DG 18:1_22:3

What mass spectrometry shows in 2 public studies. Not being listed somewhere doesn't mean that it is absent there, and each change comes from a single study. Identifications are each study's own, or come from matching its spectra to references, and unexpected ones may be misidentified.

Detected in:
liver (Mus musculus) — 1 study
liver tumor (Mus musculus) — 1 study

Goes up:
primary human subcutaneous white preadipocytes expanded in culture and differentiated into adipocytes | 3 days after induction of differentiation vs preadipocytes | 2.3x (n=3)